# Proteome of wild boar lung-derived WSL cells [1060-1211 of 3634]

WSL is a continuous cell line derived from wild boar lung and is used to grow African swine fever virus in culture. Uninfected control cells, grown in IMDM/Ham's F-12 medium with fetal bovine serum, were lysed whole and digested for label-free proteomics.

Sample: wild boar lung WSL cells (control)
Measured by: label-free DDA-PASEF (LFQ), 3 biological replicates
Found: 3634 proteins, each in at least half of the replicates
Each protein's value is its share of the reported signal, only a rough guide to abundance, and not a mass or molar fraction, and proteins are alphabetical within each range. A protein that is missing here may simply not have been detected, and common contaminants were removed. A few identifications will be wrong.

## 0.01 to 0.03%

| gene or accession | name |
| --- | --- |
| ADAM10 | Disintegrin and metalloproteinase domain-containing protein 10 |
| ARF6 | ADP-ribosylation factor 6 |
| ARL6IP5 | PRA1 family protein 3 |
| ATP5MF | ATP synthase F(0) complex subunit f, mitochondrial |
| CMPK1 | UMP-CMP kinase |
| COPS4 | COP9 signalosome complex subunit 4 |
| ENSSSCP00000000165 | ENSSSCG00000000158 RNA 2 3-cyclic phosphate and 5-OH ligase - VGNC Symbol VGNC:92492 |
| ENSSSCP00000001991 | ENSSSCG00000001821 unc-45 myosin chaperone A - VGNC Symbol VGNC:94704 |
| ENSSSCP00000003344 | ENSSSCG00000003089 translocase of outer mitochondrial membrane 40 - VGNC Symbol VGNC:94305 |
| ENSSSCP00000003786 | ENSSSCG00000003488 ubiquitin protein ligase E3 component n-recognin 4 - VGNC Symbol VGNC:94670 |
| ENSSSCP00000004523 | ENSSSCG00000004190 syntaxin 7 - VGNC Symbol VGNC:93595 |
| ENSSSCP00000005603 | ENSSSCG00000005212 plasminogen receptor with a C-terminal lysine - VGNC Symbol VGNC:91556 |
| ENSSSCP00000006602 | ENSSSCG00000006192 lactamase beta 2 - VGNC Symbol VGNC:89615 |
| ENSSSCP00000006744 | ENSSSCG00000006325 microsomal glutathione S-transferase 3 - VGNC Symbol VGNC:90204 |
| ENSSSCP00000007085 | ENSSSCG00000006644 ceramide synthase 2 - VGNC Symbol VGNC:86587 |
| ENSSSCP00000007319 | ENSSSCG00000006865 RNA 3-terminal phosphate cyclase - VGNC Symbol VGNC:92491 |
| ENSSSCP00000007978 | ENSSSCG00000007487 prefoldin subunit 4 - NCBI gene (formerly Entrezgene) 100144532 |
| ENSSSCP00000008585 | ENSSSCG00000008038 SLC9A3 regulator 2 - VGNC Symbol VGNC:93185 |
| ENSSSCP00000008610 | ENSSSCG00000008061 elongin B - VGNC Symbol VGNC:102567 |
| ENSSSCP00000008819 | ENSSSCG00000008261 hexokinase 2 - VGNC Symbol VGNC:98034 |
| ENSSSCP00000009139 | ENSSSCG00000008573 RAB10 member RAS onco family - VGNC Symbol VGNC:98235 |
| ENSSSCP00000009507 | ENSSSCG00000008913 insulin like growth factor binding protein 7 - VGNC Symbol VGNC:89060 |
| ENSSSCP00000009721 | ENSSSCG00000009112 SEC24 homolog D COPII coat complex component - VGNC Symbol VGNC:92679 |
| ENSSSCP00000010036 | ENSSSCG00000009405 succinate-CoA ligase ADP-forming subunit beta - HGNC:11448 |
| ENSSSCP00000010572 | ENSSSCG00000009906 serine and arginine rich splicing factor 9 - NCBI gene (formerly Entrezgene) 100154637 |
| ENSSSCP00000011203 | ENSSSCG00000010514 ribosomal RNA processing 12 homolog - VGNC Symbol VGNC:92465 |
| ENSSSCP00000011364 | ENSSSCG00000010665 shootin 1 - VGNC Symbol VGNC:92862 |
| ENSSSCP00000011389 | ENSSSCG00000010690 SEC23 interacting protein - VGNC Symbol VGNC:92675 |
| ENSSSCP00000011518 | ENSSSCG00000010802 ubiquitin C-terminal hydrolase L5 - NCBI gene (formerly Entrezgene) 100144472 |
| ENSSSCP00000011962 | ENSSSCG00000011213 DNA topoisomerase II beta - VGNC Symbol VGNC:94311 |
| ENSSSCP00000012619 | ENSSSCG00000011848 transferrin receptor - VGNC Symbol VGNC:93925 |
| ENSSSCP00000013646 | ENSSSCG00000012836 adaptor related protein complex 2 subunit alpha 2 - VGNC Symbol VGNC:85384 |
| ENSSSCP00000013713 | ENSSSCG00000012896 NADH:ubiquinone oxidoreductase core subunit V1 - VGNC Symbol VGNC:90657 |
| ENSSSCP00000013737 | ENSSSCG00000012920 coronin 1B - VGNC Symbol VGNC:86913 |
| ENSSSCP00000014190 | ENSSSCG00000013354 cysteine and glycine rich protein 3 - VGNC Symbol VGNC:87048 |
| ENSSSCP00000014616 | ENSSSCG00000013747 RAD23 homolog A nucleotide excision repair protein - VGNC Symbol VGNC:92055 |
| ENSSSCP00000014785 | ENSSSCG00000013905 FKBP prolyl isomerase 8 - VGNC Symbol VGNC:88150 |
| ENSSSCP00000015173 | ENSSSCG00000014264 histidine triad nucleotide binding protein 1 - VGNC Symbol VGNC:99757 |
| ENSSSCP00000017183 | ENSSSCG00000016220 aspartyl aminopeptidase - VGNC Symbol VGNC:96230 |
| ENSSSCP00000017606 | ENSSSCG00000021652 LSM8 homolog U6 small nuclear RNA associated - VGNC Symbol VGNC:89877 |
| ENSSSCP00000018604 | ENSSSCG00000017555 LUC7 like 3 pre-mRNA splicing factor - VGNC Symbol VGNC:99010 |
| ENSSSCP00000018977 | ENSSSCG00000017913 proteasome 20S subunit beta 6 - VGNC Symbol VGNC:91908 |
| ENSSSCP00000019109 | ENSSSCG00000018034 centromere protein V - VGNC Symbol VGNC:98981 |
| ENSSSCP00000019922 | ENSSSCG00000015712 DEAD-box helicase 18 - VGNC Symbol VGNC:99709 |
| ENSSSCP00000020037 | ENSSSCG00000028214 of 1 Hsap:MAGE family member B2 - HGNC:6809 |
| ENSSSCP00000022790 | ENSSSCG00000022788 inorganic pyrophosphatase 2 - VGNC Symbol VGNC:98208 |
| ENSSSCP00000023292 | ENSSSCG00000009834 ataxin 2 - VGNC Symbol VGNC:85690 |
| ENSSSCP00000023931 | ENSSSCG00000021587 mesoderm development LRP chaperone - VGNC Symbol VGNC:90147 |
| ENSSSCP00000024929 | ENSSSCG00000025791 MON1 homolog A secretory trafficking associated - VGNC Symbol VGNC:90299 |
| ENSSSCP00000025445 | ENSSSCG00000028920 DNA polymerase delta interacting protein 2 - VGNC Symbol VGNC:91629 |
| ENSSSCP00000027080 | ENSSSCG00000021472 RNA polymerase II I and III subunit E - VGNC Symbol VGNC:91649 |
| ENSSSCP00000027828 | ENSSSCG00000016226 of 1 Hsap:phenylalanyl-tRNA synthetase subunit beta - HGNC:17800 |
| ENSSSCP00000028530 | ENSSSCG00000001346 ATP binding cassette subfamily F member 1 - VGNC Symbol VGNC:84966 |
| ENSSSCP00000029498 | ENSSSCG00000012840 CD151 molecule - VGNC Symbol VGNC:96613 |
| ENSSSCP00000030249 | ENSSSCG00000012597 plastin 3 - VGNC Symbol VGNC:91573 |
| ENSSSCP00000030427 | ENSSSCG00000012650 OCRL inositol polyphosphate-5-phosphatase - VGNC Symbol VGNC:91014 |
| ENSSSCP00000030486 | ENSSSCG00000038505 musashi RNA binding protein 2 - VGNC Symbol VGNC:90422 |
| ENSSSCP00000031130 | ENSSSCG00000016075 splicing factor 3b subunit 1 - VGNC Symbol VGNC:95492 |
| ENSSSCP00000031455 | ENSSSCG00000015867 pre-mRNA processing factor 40 homolog A - VGNC Symbol VGNC:98222 |
| ENSSSCP00000031744 | ENSSSCG00000039612 descr. not available |
| ENSSSCP00000033190 | ENSSSCG00000032081 NADH:ubiquinone oxidoreductase core subunit S3 - VGNC Symbol VGNC:90651 |
| ENSSSCP00000033455 | ENSSSCG00000038156 transmembrane p24 trafficking protein 7 - NCBI gene (formerly Entrezgene) 100522183 |
| ENSSSCP00000035138 | ENSSSCG00000021418 lanosterol synthase - VGNC Symbol VGNC:96406 |
| ENSSSCP00000035241 | ENSSSCG00000023715 glucosamine (N-acetyl)-6-sulfatase - VGNC Symbol VGNC:103284 |
| ENSSSCP00000035465 | ENSSSCG00000039582 of 1 Hsap:novel PSMA2 and C7orf25 readthrough |
| ENSSSCP00000035689 | ENSSSCG00000002349 acyl-CoA thioesterase 4 - HGNC:19748 |
| ENSSSCP00000036111 | ENSSSCG00000004510 acetyl-CoA acyltransferase 2 - VGNC Symbol VGNC:84996 |
| ENSSSCP00000037990 | ENSSSCG00000036967 ADP ribosylation factor like GTPase 8A - VGNC Symbol VGNC:96067 |
| ENSSSCP00000038568 | ENSSSCG00000008799 LIM and calponin homology domains 1 - VGNC Symbol VGNC:89724 |
| ENSSSCP00000038746 | ENSSSCG00000030045 protein arginine methyltransferase 5 - VGNC Symbol VGNC:91822 |
| ENSSSCP00000039008 | ENSSSCG00000040317 superoxide dismutase 2 - NCBI gene (formerly Entrezgene) 100154319 |
| ENSSSCP00000039934 | ENSSSCG00000013233 CUGBP Elav-like family member 1 - VGNC Symbol VGNC:86537 |
| ENSSSCP00000040023 | ENSSSCG00000003377 acyl-CoA thioesterase 7 - VGNC Symbol VGNC:96893 |
| ENSSSCP00000040188 | ENSSSCG00000027827 UDP-galactose-4-epimerase - VGNC Symbol VGNC:88325 |
| ENSSSCP00000040189 | ENSSSCG00000023272 integrin linked kinase - VGNC Symbol VGNC:89121 |
| ENSSSCP00000040368 | ENSSSCG00000006084 metadherin - VGNC Symbol VGNC:90439 |
| ENSSSCP00000040607 | ENSSSCG00000034086 ATP synthase F1 subunit gamma - VGNC Symbol VGNC:96463 |
| ENSSSCP00000041317 | ENSSSCG00000037602 small nuclear ribonucleoprotein polypeptide B2 - NCBI gene (formerly Entrezgene) 768116 |
| ENSSSCP00000041752 | ENSSSCG00000038399 ATP synthase peripheral stalk subunit F6 - HGNC:847 |
| ENSSSCP00000043949 | ENSSSCG00000023792 small nuclear ribonucleoprotein U1 subunit 70 - HGNC:11150 |
| ENSSSCP00000044211 | ENSSSCG00000016019 NCK associated protein 1 - VGNC Symbol VGNC:96432 |
| ENSSSCP00000044307 | ENSSSCG00000016248 ArfGAP with FG repeats 1 - VGNC Symbol VGNC:96359 |
| ENSSSCP00000045165 | ENSSSCG00000008796 RNA binding motif protein 47 - VGNC Symbol VGNC:92158 |
| ENSSSCP00000045356 | ENSSSCG00000028135 phosphoribosyl transferase domain containing 1 - VGNC Symbol VGNC:95996 |
| ENSSSCP00000046094 | ENSSSCG00000001549 FKBP prolyl isomerase 5 - VGNC Symbol VGNC:88148 |
| ENSSSCP00000046395 | ENSSSCG00000002547 of 2 Hsap:kinesin light chain 1 - HGNC:6387 |
| ENSSSCP00000046733 | ENSSSCG00000016100 NADH:ubiquinone oxidoreductase subunit B3 - HGNC:7698 |
| ENSSSCP00000047292 | ENSSSCG00000032028 eukaryotic translation initiation factor 4B - HGNC:3285 |
| ENSSSCP00000047516 | ENSSSCG00000027293 transportin 1 - VGNC Symbol VGNC:94287 |
| ENSSSCP00000047936 | ENSSSCG00000017385 proteasome activator subunit 3 - VGNC Symbol VGNC:91926 |
| ENSSSCP00000048178 | ENSSSCG00000002452 legumain - VGNC Symbol VGNC:89702 |
| ENSSSCP00000048470 | ENSSSCG00000012148 synapse associated protein 1 - VGNC Symbol VGNC:93648 |
| ENSSSCP00000048521 | ENSSSCG00000010345 growth hormone inducible transmembrane protein - VGNC Symbol VGNC:88442 |
| ENSSSCP00000049330 | ENSSSCG00000040157 adaptor related protein complex 3 subunit delta 1 - VGNC Symbol VGNC:85389 |
| ENSSSCP00000049913 | ENSSSCG00000009244 SEC31 homolog A COPII coat complex component - VGNC Symbol VGNC:92680 |
| ENSSSCP00000050484 | ENSSSCG00000036639 stomatin - VGNC Symbol VGNC:93565 |
| ENSSSCP00000051476 | ENSSSCG00000008729 Ly1 antibody reactive - VGNC Symbol VGNC:89908 |
| ENSSSCP00000051988 | ENSSSCG00000011373 glutamine rich 1 - VGNC Symbol VGNC:92030 |
| ENSSSCP00000052261 | ENSSSCG00000037463 mitochondrial ribosomal protein S36 - VGNC Symbol VGNC:90397 |
| ENSSSCP00000052266 | ENSSSCG00000009511 serine/threonine kinase 24 - VGNC Symbol VGNC:98344 |
| ENSSSCP00000052322 | ENSSSCG00000029901 ubiquitin conjugating enzyme E2 O - VGNC Symbol VGNC:94649 |
| ENSSSCP00000052358 | ENSSSCG00000021386 prostaglandin reductase 1 - VGNC Symbol VGNC:91957 |
| ENSSSCP00000052448 | ENSSSCG00000014913 phosphatidylinositol binding clathrin assembly protein - VGNC Symbol VGNC:91415 |
| ENSSSCP00000052743 | ENSSSCG00000006388 DDB1 and CUL4 associated factor 8 - NCBI gene (formerly Entrezgene) 100153655 |
| ENSSSCP00000052764 | ENSSSCG00000038991 S100 calcium binding protein A13 - VGNC Symbol VGNC:92539 |
| ENSSSCP00000053541 | ENSSSCG00000038762 basic transcription factor 3 like 4 - VGNC Symbol VGNC:85912 |
| ENSSSCP00000053555 | ENSSSCG00000010874 adenylosuccinate synthase 2 - VGNC Symbol VGNC:96206 |
| ENSSSCP00000054139 | ENSSSCG00000002349 acyl-CoA thioesterase 4 - HGNC:19748 |
| ENSSSCP00000054388 | ENSSSCG00000004029 QKI KH domain containing RNA binding - VGNC Symbol VGNC:92025 |
| ENSSSCP00000054689 | ENSSSCG00000004751 calcineurin like EF-hand protein 1 - VGNC Symbol VGNC:86657 |
| ENSSSCP00000054949 | ENSSSCG00000040507 PDZ and LIM domain 7 - VGNC Symbol VGNC:91285 |
| ENSSSCP00000055263 | ENSSSCG00000016056 glutaminase - VGNC Symbol VGNC:96325 |
| ENSSSCP00000055778 | ENSSSCG00000011680 plastin 1 - VGNC Symbol VGNC:91572 |
| ENSSSCP00000056573 | ENSSSCG00000012583 acyl-CoA synthetase long chain family member 4 - VGNC Symbol VGNC:85033 |
| ENSSSCP00000058470 | ENSSSCG00000012955 kinesin light chain 2 - VGNC Symbol VGNC:89486 |
| ENSSSCP00000058638 | ENSSSCG00000039480 ER lipid raft associated 2 - VGNC Symbol VGNC:95586 |
| ENSSSCP00000058651 | ENSSSCG00000015769 signal peptidase complex subunit 3 - VGNC Symbol VGNC:96119 |
| ENSSSCP00000059126 | ENSSSCG00000025108 glucose-6-phosphate dehydrogenase - VGNC Symbol VGNC:88292 |
| ENSSSCP00000059478 | ENSSSCG00000006925 kynurenine aminotransferase 3 - VGNC Symbol VGNC:89610 |
| ENSSSCP00000059658 | ENSSSCG00000025651 G elongation factor mitochondrial 1 - VGNC Symbol VGNC:88422 |
| ENSSSCP00000059829 | ENSSSCG00000028827 parvin alpha - VGNC Symbol VGNC:91185 |
| ENSSSCP00000059853 | ENSSSCG00000003849 mago homolog exon junction complex subunit - HGNC:6815 |
| ENSSSCP00000060290 | ENSSSCG00000031808 transmembrane 9 superfamily member 2 - VGNC Symbol VGNC:94036 |
| ENSSSCP00000060641 | ENSSSCG00000004454 malic enzyme 1 - VGNC Symbol VGNC:90095 |
| ENSSSCP00000061944 | ENSSSCG00000021229 methionine adenosyltransferase 2B - VGNC Symbol VGNC:90040 |
| ENSSSCP00000062853 | ENSSSCG00000036256 mitotic arrest deficient 2 like 1 - VGNC Symbol VGNC:89939 |
| ENSSSCP00000063510 | ENSSSCG00000008486 galactose mutarotase - NCBI gene (formerly Entrezgene) 399536 |
| ENSSSCP00000063745 | ENSSSCG00000016079 MOB family member 4 phocein - NCBI gene (formerly Entrezgene) 613127 |
| ENSSSCP00000064563 | ENSSSCG00000013522 scaffold attachment factor B - VGNC Symbol VGNC:92559 |
| ENSSSCP00000064904 | ENSSSCG00000023091 of 1 Hsap:novel protein |
| ENSSSCP00000065187 | ENSSSCG00000014934 cysteine and histidine rich domain containing 1 - VGNC Symbol VGNC:86656 |
| ENSSSCP00000065283 | ENSSSCG00000011314 leucine zipper transcription factor like 1 - VGNC Symbol VGNC:89926 |
| ENSSSCP00000065451 | ENSSSCG00000015387 transformer 2 alpha homolog - VGNC Symbol VGNC:94353 |
| ENSSSCP00000066878 | ENSSSCG00000038973 protein phosphatase 1 regulatory subunit 12A - VGNC Symbol VGNC:91719 |
| ENSSSCP00000067325 | ENSSSCG00000000141 eukaryotic translation initiation factor 3 subunit D - VGNC Symbol VGNC:87616 |
| ENSSSCP00000067441 | ENSSSCG00000034937 SH3 domain binding glutamate rich protein like 3 - VGNC Symbol VGNC:92817 |
| ENSSSCP00000069445 | ENSSSCG00000006653 endosulfine alpha - VGNC Symbol VGNC:87713 |
| ENSSSCP00000069708 | ENSSSCG00000015227 SRP receptor subunit alpha - VGNC Symbol VGNC:93465 |
| ENSSSCP00000070195 | ENSSSCG00000000887 of 1 Hsap:thymopoietin - HGNC:11875 |
| ENSSSCP00000070622 | ENSSSCG00000005126 phospholipase A2 activating protein - VGNC Symbol VGNC:91502 |
| ENSSSCP00000070939 | ENSSSCG00000013468 thimet oligopeptidase 1 - VGNC Symbol VGNC:93961 |
| ENSSSCP00000071117 | ENSSSCG00000013380 of 1 Hsap:nucleobindin 2 - HGNC:8044 |
| ENSSSCP00000071333 | ENSSSCG00000037772 ATP synthase peripheral stalk-membrane subunit b - VGNC Symbol VGNC:85659 |
| ENSSSCP00000071445 | ENSSSCG00000034893 COP9 signalosome subunit 6 - VGNC Symbol VGNC:102553 |
| ENSSSCP00000072410 | ENSSSCG00000010306 SEC24 homolog C COPII coat complex component - VGNC Symbol VGNC:92678 |
| ENSSSCP00000073343 | ENSSSCG00000016323 COP9 signalosome subunit 8 - VGNC Symbol VGNC:96040 |
| ENSSSCP00000073643 | ENSSSCG00000038253 zinc finger protein 326 - HGNC:14104 |
| ENSSSCP00000073913 | ENSSSCG00000024125 karyopherin subunit alpha 3 - VGNC Symbol VGNC:89562 |
| ENSSSCP00000074333 | ENSSSCG00000010243 cell division cycle and apoptosis regulator 1 - VGNC Symbol VGNC:86238 |
| HEBP1 | Heme-binding protein 1 |
| PREP | Prolyl endopeptidase |
| RBM4B | RNA-binding protein 4B |